## LOC100624077, Endogenous retrovirus group V member 2 Env polyprotein, Sus scrofa

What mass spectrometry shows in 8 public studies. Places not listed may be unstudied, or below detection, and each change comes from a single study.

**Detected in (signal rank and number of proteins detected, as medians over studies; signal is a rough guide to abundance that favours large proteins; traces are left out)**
  cerebrospinal fluid; #120 of 740 (1 study)
  blood serum; #210 of 320 (1 study)
  lung; #2400 of 6100 (1 study)
  lung; #1600 of 2800 (2 studies, 600 to 2700)
  granulosa cells; #2900 of 4300 (1 study)
  liver; #3300 of 5600 (1 study)

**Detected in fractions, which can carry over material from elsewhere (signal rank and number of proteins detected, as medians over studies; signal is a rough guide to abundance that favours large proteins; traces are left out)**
  blood plasma, depleted of abundant proteins; #270 of 1100 (1 study)